**Bos taurus PARP16 (Poly [ADP-ribose] polymerase) [A0A3Q1M0E5]**

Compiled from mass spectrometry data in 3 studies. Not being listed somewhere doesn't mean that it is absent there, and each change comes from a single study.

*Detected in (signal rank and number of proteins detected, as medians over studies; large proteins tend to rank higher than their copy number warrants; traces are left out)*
embryo [#640 of 1700 (1 study)]
4-6 cell embryo [#810 of 1600 (1 study)]
8-12 cell embryo [#1100 of 1600 (1 study)]
myoblasts [#2400 of 4800 (1 study)]

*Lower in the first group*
conventional differentiation medium vs undifferentiated myoblasts in myoblast medium, in primary bovine myoblast lines derived from skeletal muscle and expanded in culture: 1.5× (n=2)